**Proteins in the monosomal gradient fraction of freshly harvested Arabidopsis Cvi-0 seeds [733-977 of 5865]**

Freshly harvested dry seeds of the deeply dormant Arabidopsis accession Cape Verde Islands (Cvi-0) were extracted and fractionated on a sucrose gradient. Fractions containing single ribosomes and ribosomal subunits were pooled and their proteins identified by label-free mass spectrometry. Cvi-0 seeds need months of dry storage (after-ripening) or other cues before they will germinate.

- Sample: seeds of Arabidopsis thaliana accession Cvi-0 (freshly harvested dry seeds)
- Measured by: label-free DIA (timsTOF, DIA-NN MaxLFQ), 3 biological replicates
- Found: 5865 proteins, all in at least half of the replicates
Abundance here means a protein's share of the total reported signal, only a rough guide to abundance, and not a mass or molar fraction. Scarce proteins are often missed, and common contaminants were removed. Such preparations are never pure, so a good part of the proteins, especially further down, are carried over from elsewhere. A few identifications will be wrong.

rank,symbol,name,amount (ppm),annotated in
733,RGP5,Probable UDP-arabinopyranose mutase 5,160,cytoplasm and cytosol
734,GRF3,14-3-3-like protein GF14 psi,160,cytoplasm and nucleus
735,NAD9,NADH dehydrogenase [ubiquinone] iron-sulfur protein 3,160,mitochondrion
736,CLPC1,"Chaperone protein ClpC1, chloroplastic",160,plastid and chloroplast
737,MES6,Putative methylesterase 6,160,
738,SPDSYN2,Spermidine synthase 2,160,
739,RRA3,Arabinosyltransferase RRA3,160,Golgi
740,RPT4B/RPT4A,26S proteasome regulatory subunit S10B homolog B,160,cytoplasm and nucleus
741,CCT4,T-complex protein 1 subunit delta,160,cytoplasm
742,VEP1,"3-oxo-Delta(4,5)-steroid 5-beta-reductase",160,
743,UP3,Stress-response A/B barrel domain-containing protein UP3,160,peroxisome
744,EMB1467,"NADH dehydrogenase [ubiquinone] iron-sulfur protein 1, mitochondrial",160,mitochondrion
745,VHA-E3/VHA-E1,V-type proton ATPase subunit E3,160,vacuole
746,At3g55800,"Sedoheptulose-1,7-bisphosphatase, chloroplastic",160,plastid and chloroplast
747,GSH1,"Glutamate--cysteine ligase, chloroplastic",160,plastid and chloroplast
748,BTR1,Protein BTR1,160,cytoplasm
749,RRF,"Ribosome-recycling factor, chloroplastic",160,plastid and chloroplast
750,At3g20790,NAD(P)-binding Rossmann-fold superfamily protein,160,
751,PLDALPHA1,Phospholipase D alpha 1,160,cytoplasm and cell membrane
752,ACCT2,Acetyl-CoA acetyltransferase 2,160,cytoplasm and peroxisome
753,At1g61670,Lung seven transmembrane receptor family protein,160,
754,DEGP1,"Protease Do-like 1, chloroplastic",160,plastid and chloroplast
755,FIB2/FIB1,rRNA 2'-O-methyltransferase fibrillarin 2,160,nucleus and nucleolus
756,SUS2,Sucrose synthase 2,160,cytoplasm and plastid membrane
757,CCT7,T-complex protein 1 subunit eta,160,cytoplasm
758,At2g24420,AT2G24420 protein,160,
759,At1g60710,Probable aldo-keto reductase 4,160,
760,At2g21720,ArgH (DUF639),160,
761,CYP89A9,Cytochrome P450 89A9,160,endoplasmic reticulum
762,PV42A,SNF1-related protein kinase regulatory subunit gamma-like PV42a,160,
763,ARD2/ARD3,Acireductone dioxygenase 2,150,cytoplasm and nucleus
764,At4g29680,Alkaline-phosphatase-like family protein,150,
765,At2g21870,"Probable ATP synthase 24 kDa subunit, mitochondrial",150,mitochondrion
766,BXL4,Beta-D-xylosidase 4,150,secreted
767,RPS24B,Small ribosomal subunit protein eS24y,150,
768,RPN12A,26S proteasome non-ATPase regulatory subunit 8 homolog A,150,
769,DHAD,"Dihydroxy-acid dehydratase, chloroplastic",150,plastid and chloroplast
770,ASP1,"Aspartate aminotransferase, mitochondrial",150,mitochondrion
771,ASN1,Asparagine synthetase [glutamine-hydrolyzing] 1,150,
772,UBA1,Ubiquitin-activating enzyme E1 1,150,
773,ASPG1,Protein ASPARTIC PROTEASE IN GUARD CELL 1,150,endoplasmic reticulum
774,KAT1,"3-ketoacyl-CoA thiolase 1, peroxisomal",150,peroxisome
775,NFYB1,Nuclear transcription factor Y subunit B-1,150,nucleus
776,At5g66090,Cell wall integrity/stress response component,150,
777,RPL10AC,Large ribosomal subunit protein uL1x,150,
778,SBP2,Selenium-binding protein 2,150,
779,IPP1,"Isopentenyl-diphosphate Delta-isomerase I, chloroplastic",150,plastid and chloroplast
780,ATNPC1-2,Patched family protein,150,
781,TUBA5/TUBA3,Tubulin alpha-5 chain,150,cytoplasm and cytoskeleton
782,PVA11,Vesicle-associated protein 1-1,150,endoplasmic reticulum and protein storage vacuole membrane
783,At5g07330,At5g07330,150,
784,At1g09640,Probable elongation factor 1-gamma 1,150,
785,At4g14360,Probable methyltransferase PMT3,150,Golgi
786,At4g02360,T14P8.17,150,
787,ARA1,L-arabinokinase,150,membrane
788,SBT1.4,Subtilisin-like protease SBT1.4,150,secreted
789,BPA1,Binding partner of ACD11 1,150,cytoplasm and membrane
790,EMB3147,EMBRYO DEFECTIVE 3147,150,
791,At4g36945,PLC-like phosphodiesterases superfamily protein,150,
792,PAS2,Very-long-chain (3R)-3-hydroxyacyl-CoA dehydratase PASTICCINO 2,150,endoplasmic reticulum and cytoplasm
793,ATHA2-1,F17A17.37 protein,150,
794,GSTU5,Glutathione S-transferase U5,150,cytoplasm and cytosol
795,SOX,Sulfite oxidase,150,peroxisome
796,RPS7B,Small ribosomal subunit protein eS7y,150,
797,At1g08110,Lactoylglutathione lyase,150,
798,PAP4,"Probable plastid-lipid-associated protein 4, chloroplastic",150,plastid and chloroplast
799,STL2P,SEC12-like protein 2,150,endoplasmic reticulum and Golgi
800,PLDDELTA,Phospholipase D delta,150,cell membrane
801,At4g26910/At5g55070,"Dihydrolipoyllysine-residue succinyltransferase component of 2-oxoglutarate dehydrogenase complex 2, mitochondrial",150,mitochondrion
802,MPA24.11,At5g65760,150,
803,RPL3A,Large ribosomal subunit protein uL3c,150,plastid and chloroplast
804,HIPP27,Heavy metal-associated isoprenylated plant protein 27,150,membrane
805,RUBY,Aldehyde oxidase GLOX,150,
806,HSP17.7,17.7 kDa class II heat shock protein,150,cytoplasm
807,At2g44050,"6,7-dimethyl-8-ribityllumazine synthase, chloroplastic",140,plastid and chloroplast
808,EXLA1,Expansin-like A1,140,membrane
809,FTIP3,FT-interacting protein 3,140,endoplasmic reticulum and cytoplasm
810,RGP3,UDP-arabinopyranose mutase 3,140,cytoplasm and cytosol
811,FKBP62,Peptidyl-prolyl cis-trans isomerase FKBP62,140,cytoplasm and nucleus
812,At5g13980,Probable alpha-mannosidase At5g13980,140,
813,RPS4B/RPS4A,Small ribosomal subunit protein eS4y,140,cytoplasm
814,SAP2,Eukaryotic aspartyl protease family protein,140,
815,EDA2,Probable serine protease EDA2,140,secreted
816,PAP2,"Probable plastid-lipid-associated protein 2, chloroplastic",140,plastid and chloroplast
817,RABG3F,Ras-related protein RABG3f,140,endosome membrane and vacuole
818,KDSA1,2-dehydro-3-deoxyphosphooctonate aldolase 1,140,cytoplasm
819,UGT72D1,UDP-glycosyltransferase 72D1,140,
820,SKS5,AT1G76160 protein,140,
821,ATEH1,soluble epoxide hydrolase,140,
822,MBK5.16,Pyruvate kinase,140,
823,GGAT2,Glutamate--glyoxylate aminotransferase 2,140,peroxisome
824,At1g67650,Signal recognition particle subunit SRP72,140,
825,THRRS,"Threonine--tRNA ligase, mitochondrial 1",140,mitochondrion and cytoplasm
826,XEG113,Arabinosyltransferase XEG113,140,Golgi
827,RABA5A,Ras-related protein RABA5a,140,cell membrane
828,PRXIIC/PRXIIB,Peroxiredoxin-2C,140,cytoplasm
829,At5g22810,GDSL esterase/lipase At5g22810,140,secreted
830,CASP,Protein CASP,140,Golgi
831,PAP13,"Probable plastid-lipid-associated protein 13, chloroplastic",140,plastid and chloroplast
832,VHA-C,V-type proton ATPase subunit C,140,vacuole
833,RPL4,Large ribosomal subunit protein uL4c,140,plastid and chloroplast
834,RBG2,"Glycine-rich RNA-binding protein 2, mitochondrial",140,mitochondrion and secreted
835,PGD1,"6-phosphogluconate dehydrogenase, decarboxylating 1, chloroplastic",140,plastid and chloroplast
836,At5g13450,"ATP synthase subunit O, mitochondrial",140,mitochondrion
837,PAO,"Pheophorbide a oxygenase, chloroplastic",140,plastid and chloroplast
838,TIF3F1,Eukaryotic translation initiation factor 3 subunit F,140,cytoplasm
839,SEC13B,Protein transport protein SEC13 homolog B,140,Golgi and endoplasmic reticulum
840,petB,Cytochrome b6,140,plastid and chloroplast
841,SFGH,S-formylglutathione hydrolase,140,
842,PAE7,Pectin acetylesterase 7,140,secreted and cell wall
843,At2g24580,Probable sarcosine oxidase,140,
844,UXS4/UXS2,UDP-glucuronic acid decarboxylase 4,140,Golgi
845,PDS5A,Sister chromatid cohesion protein PDS5 homolog A,140,nucleus
846,KIN12B,Kinesin-like protein KIN-12B,140,cytoplasm and cytoskeleton
847,At1g50380,Prolyl endopeptidase,140,
848,XTH11,Probable xyloglucan endotransglucosylase/hydrolase protein 11,140,secreted and cell wall
849,At1g72480,Lung seven transmembrane receptor family protein,140,
850,XPO1,Protein EXPORTIN 1A,140,nucleus and nuclear pore complex
851,At3g05190,Branched-chain-amino-acid aminotransferase-like protein 1,140,
852,CHC1,Clathrin heavy chain 1,140,cytoplasmic vesicle membrane and membrane
853,CLPR3,"ATP-dependent Clp protease proteolytic subunit-related protein 3, chloroplastic",140,plastid and chloroplast
854,At3g62120,"Proline--tRNA ligase, cytoplasmic",140,cytoplasm and cytosol
855,HSP26.5,"26.5 kDa heat shock protein, mitochondrial",140,mitochondrion
856,At5g45160,Protein ROOT HAIR DEFECTIVE 3 homolog 2,140,endoplasmic reticulum
857,At2g35010,"Thioredoxin O1, mitochondrial",140,mitochondrion
858,PATL3,Patellin-3,140,membrane and cytoplasm
859,AP4M,AP-4 complex subunit mu,140,Golgi and membrane
860,RABA1E,Ras-related protein RABA1e,130,cell membrane
861,AGT2,"Alanine--glyoxylate aminotransferase 2 homolog 1, mitochondrial",130,mitochondrion
862,FTSH2/FTSH8,"ATP-dependent zinc metalloprotease FTSH 2, chloroplastic",130,plastid and chloroplast
863,F18E5.200,AT4g21580/F18E5_200,130,
864,At1g29880,"Glycine--tRNA ligase, mitochondrial 1",130,mitochondrion and cytoplasm
865,At1g07985,Expressed protein,130,
866,IBR3,Probable acyl-CoA dehydrogenase IBR3,130,peroxisome
867,DL4130C,Transmembrane protein,130,
868,AAC1,"ADP,ATP carrier protein 1, mitochondrial",130,mitochondrion
869,At2g04520,Eukaryotic translation initiation factor 4C,130,
870,SCAMP4,Secretory carrier-associated membrane protein 4,130,cell membrane and cytoplasmic vesicle
871,VHA-a1,V-type proton ATPase subunit a1,130,vacuole and Golgi
872,ALAAT1,"Alanine aminotransferase 1, mitochondrial",130,mitochondrion
873,CCT2,T-complex protein 1 subunit beta,130,cytoplasm
874,AAE20,"Benzoate--CoA ligase, peroxisomal",130,peroxisome
875,At4g28440,Uncharacterized protein At4g28440,130,
876,At4g23500,Pectin lyase-like superfamily protein,130,
877,IPMS2/IPMS1,"2-isopropylmalate synthase 2, chloroplastic",130,plastid and chloroplast
878,NLP3,"Omega-amidase, chloroplastic",130,plastid and chloroplast
879,HSP17.4A,17.4 kDa class I heat shock protein,130,cytoplasm
880,PSB27-1,"Photosystem II repair protein PSB27-H1, chloroplastic",130,plastid and chloroplast
881,GLO2,Glycolate oxidase 2,130,peroxisome
882,SCS,Calcium-binding EF-hand family protein,130,
883,GLYR1,Glyoxylate/succinic semialdehyde reductase 1,130,cytoplasm and cytosol
884,GAPA2,"Glyceraldehyde-3-phosphate dehydrogenase GAPA2, chloroplastic",130,plastid and chloroplast
885,At4g33740,Myb-like protein X,130,
886,VTI11,Vesicle transport v-SNARE 11,130,Golgi and prevacuolar compartment membrane
887,APP1,Aminopeptidase P1,130,cytoplasm and cell membrane
888,At4g33120,At4g33120,130,
889,RPS11B/RPS11A/RPS11C,Small ribosomal subunit protein uS17y,130,cytoplasm
890,At2g30620,Histone H1.2,130,nucleus and chromosome
891,PPDK,"Pyruvate, phosphate dikinase 1, chloroplastic",130,plastid and chloroplast
892,RTNLB13,Reticulon-like protein B13,130,endoplasmic reticulum
893,CBSCBS2,SNF1-related protein kinase regulatory subunit gamma-1-like,130,
894,TMN3,Transmembrane 9 superfamily member 3,130,endosome membrane and Golgi
895,RPL37B/RPL37C,Large ribosomal subunit protein eL37y,130,
896,ACCT1,Acetyl-CoA acetyltransferase 1,130,cytoplasm and peroxisome
897,GAL1,Galactokinase,130,
898,ENODL15,Early nodulin-like protein 15,130,cell membrane
899,CYTB5-E,Cytochrome b5 isoform E,130,cell membrane and endoplasmic reticulum
900,FLA7,Fasciclin-like arabinogalactan protein 7,130,cell membrane
901,NAGLU,Alpha-N-acetylglucosaminidase,130,
902,CGR2,Probable pectin methylesterase CGR2,130,Golgi
903,NRS/ER,"Bifunctional dTDP-4-dehydrorhamnose 3,5-epimerase/dTDP-4-dehydrorhamnose reductase",130,
904,petA,Cytochrome f,130,plastid and chloroplast
905,CEQORH,Chloroplast envelope quinone oxidoreductase homolog,130,plastid and chloroplast
906,At2g03510,Expressed protein,130,
907,MDAR5,"Monodehydroascorbate reductase, chloroplastic/mitochondrial",130,plastid and chloroplast
908,SCPL5,Serine carboxypeptidase-like 5,130,secreted
909,GULLO2,L-gulonolactone oxidase 2,130,
910,HPR2,Glyoxylate/hydroxypyruvate reductase A HPR2,130,cytoplasm
911,SDR1,(+)-neomenthol dehydrogenase,130,cytoplasm
912,CAND1,Cullin-associated NEDD8-dissociated protein 1,120,
913,VPS35C,Vacuolar protein sorting-associated protein 35C,120,cytoplasm and endosome membrane
914,SSL10,Protein STRICTOSIDINE SYNTHASE-LIKE 10,120,vacuole
915,At2g10940,At2g10940/F15K19.1,120,
916,MDA7.6,Vesicle transport protein,120,
917,At5g22580,Stress-response A/B barrel domain-containing protein At5g22580,120,
918,At2g47970,NPL4-like protein 2,120,
919,RPL24,Large ribosomal subunit protein uL24c,120,plastid and chloroplast
920,RPS27D,Small ribosomal subunit protein eS27w,120,
921,NRPB2,DNA-directed RNA polymerase II subunit 2,120,nucleus
922,IBI1,"Aspartate--tRNA ligase 2, cytoplasmic",120,cytoplasm and cytosol
923,THF1,"Protein THYLAKOID FORMATION 1, chloroplastic",120,plastid and chloroplast
924,KING1,SNF1-related protein kinase regulatory subunit gamma-1,120,mitochondrion
925,AGAL1,Alpha-galactosidase 1,120,secreted and cell wall
926,CYP98A3,Cytochrome P450 98A3,120,membrane
927,VTI12,Vesicle transport v-SNARE 12,120,Golgi and prevacuolar compartment membrane
928,RAD52-2,"DNA repair RAD52-like protein 2, chloroplastic",120,plastid and chloroplast
929,LFNR2,"Ferredoxin--NADP reductase, leaf isozyme 2, chloroplastic",120,plastid and chloroplast
930,FUC95A,Alpha-L-fucosidase 2,120,secreted and extracellular space
931,FLDH,NAD(P)-binding Rossmann-fold superfamily protein,120,
932,RD21A,Cysteine proteinase RD21A,120,vacuole and Golgi
933,At1g72550,"Phenylalanine--tRNA ligase beta subunit, cytoplasmic",120,cytoplasm and cytosol
934,At1g67280,"Probable lactoylglutathione lyase, chloroplastic",120,plastid and chloroplast
935,LFNR1,"Ferredoxin--NADP reductase, leaf isozyme 1, chloroplastic",120,plastid and chloroplast
936,F22D16.19,F22D16.19 protein,120,
937,EIF4A3,Eukaryotic initiation factor 4A-III homolog,120,nucleus and nucleoplasm
938,VDAC1,Mitochondrial outer membrane protein porin 1,120,mitochondrion
939,GLO5/GLO1/GLO2,Glycolate oxidase 3,120,peroxisome
940,At5g55070,"Dihydrolipoyllysine-residue succinyltransferase component of 2-oxoglutarate dehydrogenase complex 1, mitochondrial",120,mitochondrion
941,T22P22_200,At5g11810,120,
942,AGO4,Protein argonaute 4,120,nucleus and nucleolus
943,GRF8,14-3-3-like protein G-BOX factor 14 kappa,120,nucleus and cytoplasm
944,At5g67130,PI-PLC X domain-containing protein At5g67130,120,cell membrane
945,At1g65820,"Glutathione S-transferase 3, mitochondrial",120,
946,T22I11.11,Secondary thiamine-phosphate synthase enzyme,120,
947,AKR4C8,Aldo-keto reductase family 4 member C8,120,
948,At5g52840,"Probable NADH dehydrogenase [ubiquinone] 1 alpha subcomplex subunit 5, mitochondrial",120,mitochondrion
949,MFT,Protein MOTHER of FT and TFL1,120,cytoplasm
950,CLPP2,"ATP-dependent Clp protease proteolytic subunit 2, mitochondrial",120,mitochondrion
951,NCL,Sodium/calcium exchanger NCL,120,cell membrane and vacuole
952,MCTP6,Multiple C2 domain and transmembrane region protein 6,120,cell membrane and cytoplasm
953,SKU5,Monocopper oxidase-like protein SKU5,120,secreted and cell wall
954,OST48,Dolichyl-diphosphooligosaccharide--protein glycosyltransferase 48 kDa subunit,120,endoplasmic reticulum
955,PIP,Proline iminopeptidase,120,cytoplasm
956,VTC4,Inositol-phosphate phosphatase,120,
957,At1g19540,At1g19540,120,
958,At3g09800/At4g08520/At1g60970,Coatomer subunit zeta-2,120,cytoplasm and Golgi
959,VSR4,Vacuolar-sorting receptor 4,120,membrane and Golgi
960,FAB2,"Stearoyl-[acyl-carrier-protein] 9-desaturase 7, chloroplastic",120,plastid and chloroplast
961,COX6B-1,Cytochrome c oxidase subunit 6b-1,120,mitochondrion
962,RPL1,Large ribosomal subunit protein uL1c,120,plastid and chloroplast
963,BET11,Bet1-like SNARE 1-1,120,Golgi and endoplasmic reticulum
964,CYB,Transmembrane emp24 domain-containing protein p24delta4,120,endoplasmic reticulum and Golgi
965,GLX2-4,"Probable hydroxyacylglutathione hydrolase 2, chloroplastic",120,plastid and chloroplast
966,At2g47710,Adenine nucleotide alpha hydrolases-like superfamily protein,120,
967,RGP2,UDP-arabinopyranose mutase 2,120,cytoplasm and cytosol
968,LTP8,Non-specific lipid-transfer protein 8,120,
969,At4g23560,Endoglucanase 20,120,secreted
970,RABC1,Ras-related protein RABC1,110,cell membrane
971,CARB,"Carbamoyl phosphate synthase arginine-specific large chain, chloroplastic",110,plastid and chloroplast
972,CFBP1,"Fructose-1,6-bisphosphatase 1, chloroplastic",110,plastid and chloroplast
973,FAHD1,"Oxaloacetate tautomerase FAHD1, mitochondrial",110,mitochondrion
974,At1g26850,Probable methyltransferase PMT2,110,Golgi
975,AOP3,2-oxoglutarate-dependent dioxygenase AOP3,110,
976,At1g47710,Serpin-ZX,110,secreted and extracellular space
977,At2g21250,NAD(P)-linked oxidoreductase superfamily protein,110,